== TGGT1_271810 (Putative lanp) in Toxoplasma gondii ==

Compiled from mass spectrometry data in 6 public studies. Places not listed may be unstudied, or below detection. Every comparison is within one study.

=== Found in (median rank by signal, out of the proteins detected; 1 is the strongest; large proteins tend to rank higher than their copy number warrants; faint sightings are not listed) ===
cultured cells; no. 390 of 2600 (1 study)
tachyzoites; no. 590 of 4400 (3 studies, 380 to 860)

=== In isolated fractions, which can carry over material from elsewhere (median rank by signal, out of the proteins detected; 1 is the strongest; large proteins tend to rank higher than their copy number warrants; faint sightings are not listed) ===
tachyzoites, secreted proteins; no. 130 of 610 (1 study)

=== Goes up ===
Toxoplasma gondii infection vs uninfected — cultured human cells — quantified only in infected (n=6)